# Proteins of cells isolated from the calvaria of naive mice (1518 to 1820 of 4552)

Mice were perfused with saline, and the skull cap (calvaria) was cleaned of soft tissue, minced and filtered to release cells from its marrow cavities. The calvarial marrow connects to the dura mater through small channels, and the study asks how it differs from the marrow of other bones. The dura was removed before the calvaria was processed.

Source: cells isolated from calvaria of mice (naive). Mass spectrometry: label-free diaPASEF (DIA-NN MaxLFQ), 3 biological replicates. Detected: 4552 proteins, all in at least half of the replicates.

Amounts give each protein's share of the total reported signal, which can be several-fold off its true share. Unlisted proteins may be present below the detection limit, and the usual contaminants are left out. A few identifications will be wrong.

Dnajc8 — 90 ppm
Ppp6c — 90 ppm
Csrp1 — 90 ppm
Fn3krp — 90 ppm
Arhgef7 — 90 ppm
Macf1 — 90 ppm
Lcp2 — 90 ppm
Exoc4 — 90 ppm
Padi4 — 90 ppm
Ppp1cb — 90 ppm
Acad9 — 90 ppm
Mbnl2/Mbnl1 — 90 ppm
Pdap1 — 90 ppm
Nup62 — 90 ppm
Vps26a — 90 ppm
Uvrag — 89 ppm
Cyfip2 — 89 ppm
Dctn1 — 89 ppm
Cdv3 — 89 ppm
Bcap31 — 89 ppm
Rdx — 89 ppm
Glrx3 — 89 ppm
Ncstn — 89 ppm
Slc29a1 — 89 ppm
Ppie — 89 ppm
Phpt1 — 89 ppm
Hsd17b10 — 89 ppm
Dnpep — 88 ppm
1810024B03Rik — 88 ppm
Pgk2 — 88 ppm
Agps — 88 ppm
Snw1 — 88 ppm
Hnrnpr — 88 ppm
Crlf3 — 88 ppm
Cisd1 — 88 ppm
B4galt1 — 88 ppm
Ap2a2 — 88 ppm
Fkbp9 — 88 ppm
Tomm34 — 88 ppm
Tollip — 88 ppm
Iqgap2 — 88 ppm
Supt16h — 88 ppm
Septin11 — 87 ppm
Sf1 — 87 ppm
Nit2 — 87 ppm
Hm13 — 87 ppm
Eif2s2 — 87 ppm
Bclaf1 — 87 ppm
Ncam1 — 87 ppm
Skap2 — 87 ppm
Sar1b — 87 ppm
Oxct1 — 87 ppm
Mier1 — 87 ppm
Eif4g2 — 86 ppm
Tpd52 — 86 ppm
Luc7l2 — 86 ppm
Tnxb — 86 ppm
Plin3 — 86 ppm
Txnip — 86 ppm
Tiprl — 86 ppm
Elmo1 — 86 ppm
Eny2 — 86 ppm
Gfus — 86 ppm
Txn2 — 86 ppm
Mri1 — 86 ppm
Bgn — 86 ppm
Ubqln1 — 86 ppm
Galk1 — 86 ppm
Akap11 — 86 ppm
Atp6v1c1 — 86 ppm
Aldh3a2 — 86 ppm
Rbmxl1 — 86 ppm
Lrp2 — 86 ppm
Bcat2 — 85 ppm
Usp7 — 85 ppm
Lars1 — 85 ppm
Fkbp1a — 85 ppm
Ppm1g — 85 ppm
Dnm1l — 85 ppm
Galns — 85 ppm
Qars1 — 85 ppm
Hsd17b11 — 85 ppm
Csnk2b — 85 ppm
Clip1 — 85 ppm
Dck — 84 ppm
Dync1li1 — 84 ppm
Ctsh — 84 ppm
Cntn1 — 84 ppm
Cbfb — 84 ppm
Cops6 — 84 ppm
Mgst1 — 84 ppm
Ywhaq — 84 ppm
Fmo5 — 84 ppm
B4gat1 — 84 ppm
Stat5a/Stat5b — 84 ppm
Washc5 — 84 ppm
Ttll12 — 83 ppm
Fcn2 — 83 ppm
Ppig — 83 ppm
Eif4h — 83 ppm
Pi4ka — 83 ppm
Mars1 — 83 ppm
Suclg2 — 83 ppm
Arhgap25 — 83 ppm
Cab39l — 83 ppm
Pilra — 83 ppm
MLV-related proviral Env polyprotein (P10404) — 83 ppm
Tpr — 83 ppm
Top2b — 83 ppm
Adgre5 — 83 ppm
Top1mt — 83 ppm
Coro1c — 83 ppm
Parg — 83 ppm
Wars1 — 83 ppm
Snx12 — 83 ppm
Sdhc — 83 ppm
Tpd52l2 — 82 ppm
Chd4 — 82 ppm
Optn — 82 ppm
Fdps — 82 ppm
Sephs1 — 82 ppm
Pygb — 82 ppm
Uchl3 — 82 ppm
Lpcat2 — 82 ppm
Ptgis — 82 ppm
Cpne2 — 82 ppm
Copg2 — 82 ppm
Apbb1ip — 82 ppm
Herc2 — 82 ppm
Ubtf — 82 ppm
Psmd12 — 82 ppm
Stk26 — 82 ppm
Bnc2 — 81 ppm
Fam3c — 81 ppm
Cpb2 — 81 ppm
Lzic — 81 ppm
Bud31 — 81 ppm
Lipa — 81 ppm
Ccdc22 — 81 ppm
C5ar1 — 81 ppm
Ppic — 81 ppm
Serpina1b/Serpina1c/Serpina1d/… — 81 ppm
Col6a2 — 81 ppm
Fstl5 — 81 ppm
Far1 — 81 ppm
Grip2 — 81 ppm
Twf1 — 81 ppm
Acot9 — 80 ppm
Pacsin2 — 80 ppm
Rp2 — 80 ppm
Strn — 80 ppm
Ahcyl2/Ahcyl1 — 80 ppm
Stk4 — 80 ppm
Ltb4r — 80 ppm
Tubb1 — 80 ppm
Cbl — 80 ppm
Palm — 80 ppm
Hcfc1 — 80 ppm
Map2k1 — 80 ppm
Vps26b — 80 ppm
Ndufa12 — 80 ppm
Sh3gl1 — 80 ppm
Ppp1r21 — 80 ppm
Anxa4 — 80 ppm
Dkc1 — 79 ppm
Nsun2 — 79 ppm
Ddx42 — 79 ppm
Gstm5 — 79 ppm
Fnbp1 — 79 ppm
Cdc37 — 79 ppm
Fhl1 — 79 ppm
Eif3m — 79 ppm
Atad3a — 79 ppm
Xab2 — 79 ppm
Parp1 — 79 ppm
Slc25a13 — 79 ppm
Nrdc — 79 ppm
Casp1 — 79 ppm
Fcgr3 — 79 ppm
Opa1 — 79 ppm
Acot7 — 79 ppm
Ermp1 — 79 ppm
Acaa1a — 79 ppm
Hemgn — 78 ppm
Septin2 — 78 ppm
Olfm4 — 78 ppm
Atp6ap1 — 78 ppm
Arpc1a — 78 ppm
Pccb — 78 ppm
Selenoh — 78 ppm
Swap70 — 78 ppm
Psmd7 — 78 ppm
Ndufb11 — 78 ppm
Gpc1 — 78 ppm
Ppp1r12a — 78 ppm
Impa2 — 78 ppm
Ndufa9 — 78 ppm
Usp9x — 78 ppm
Pgp — 78 ppm
Adprh — 78 ppm
Dcun1d1 — 78 ppm
Myo18a — 78 ppm
Vamp5 — 77 ppm
Wdr77 — 77 ppm
Stx4 — 77 ppm
Ndufs6 — 77 ppm
Inhca — 77 ppm
Ndc80 — 77 ppm
Kif21b — 77 ppm
Uhrf1 — 77 ppm
Larp1 — 77 ppm
Smarcc1 — 77 ppm
Nedd4 — 77 ppm
Rbm17 — 77 ppm
Kif2a — 77 ppm
Psmd5 — 77 ppm
Rps29 — 77 ppm
Dnajc9 — 77 ppm
Nckap1l — 77 ppm
Zc3hav1 — 77 ppm
Nfu1 — 77 ppm
Naa25 — 77 ppm
Ogt — 76 ppm
Ube2l6 — 76 ppm
Glb1 — 76 ppm
Picalm — 76 ppm
Fis1 — 76 ppm
As3mt — 76 ppm
Rasgrp2 — 76 ppm
Btf3l4 — 76 ppm
Ehd4 — 76 ppm
AW551984 — 76 ppm
Prkcb — 76 ppm
Wiz — 76 ppm
Lrrc47 — 76 ppm
Msh2 — 76 ppm
Smc4 — 76 ppm
Mat2b — 75 ppm
Pnn — 75 ppm
Rrm2 — 75 ppm
Srsf11 — 75 ppm
Taok3 — 75 ppm
Scamp3 — 75 ppm
Plek — 75 ppm
Cpn1 — 75 ppm
Son — 75 ppm
Hspa1b — 75 ppm
Syk — 75 ppm
Map4 — 75 ppm
Naa15 — 75 ppm
Pfdn2 — 75 ppm
Cope — 75 ppm
Npm3 — 75 ppm
Rbx1 — 75 ppm
Col11a1 — 75 ppm
Dhrs11 — 75 ppm
Myo1c — 74 ppm
Mtap — 74 ppm
Ptpre — 74 ppm
Cnot1 — 74 ppm
Cdc5l — 74 ppm
Pde2a — 74 ppm
Cpt2 — 74 ppm
Rrbp1 — 74 ppm
Gps1 — 74 ppm
Hsd17b12 — 74 ppm
Ube2h — 74 ppm
Apoe — 74 ppm
Prpf31 — 74 ppm
Gclc — 74 ppm
Gltp — 74 ppm
Sfxn3 — 74 ppm
Sbds — 74 ppm
Rps24 — 74 ppm
Ak1 — 74 ppm
Bpifb1 — 74 ppm
Aip — 73 ppm
Lrrk2 — 73 ppm
Hibch — 73 ppm
Dag1 — 73 ppm
Rnaset2a/Rnaset2b — 73 ppm
Rpa2 — 73 ppm
Sart3 — 73 ppm
Ppp6r1 — 73 ppm
Ccdc88b — 73 ppm
Tbca — 73 ppm
Nup50 — 73 ppm
Man2b2 — 73 ppm
Ddx46 — 73 ppm
Tnpo3 — 73 ppm
Ppox — 73 ppm
Upf1 — 73 ppm
Nrm — 73 ppm
Shmt1 — 73 ppm
H2bc26/H2bu2 — 73 ppm
Zc3h7a — 73 ppm
Yars1 — 73 ppm
Cdh2 — 73 ppm
Gbe1 — 72 ppm
Ptgs1 — 72 ppm
Igbp1 — 72 ppm
Pcca — 72 ppm
Cpq — 72 ppm